**Chlamydomonas reinhardtii CHLRE_07g320900v5 – Phytanoyl-CoA dioxygenase**

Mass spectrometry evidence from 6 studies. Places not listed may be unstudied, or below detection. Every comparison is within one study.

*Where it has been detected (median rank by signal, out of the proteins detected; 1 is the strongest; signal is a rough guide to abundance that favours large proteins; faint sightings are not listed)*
- cultured cells  #1800 of 5300 (4 studies, 1400 to 2900)

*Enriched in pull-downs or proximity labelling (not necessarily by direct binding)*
- anti-HA pull-downs from Chlamydomonas reinhardtii cells | HA-tagged uL5 pull-down (chloramphenicol) vs untagged control pull-down | 9.5x (n=3)
- anti-HA pull-downs from Chlamydomonas reinhardtii cells | HA-tagged uS3 pull-down (chloramphenicol) vs wild-type untagged control pull-down | quantified only in uS3 chloramphenicol (n=3)
- anti-HA pull-downs of plastid ribosomes (uL5c-HA) from Chlamydomonas reinhardtii CC-1690 cells vs anti-HA pull-downs from Chlamydomonas reinhardtii CC-1690 cells without HA-tagged protein | uL5c-HA pull-down vs untagged control, both after 180 min at 40 °C | quantified only in L5-HA 180 min heat (n=3)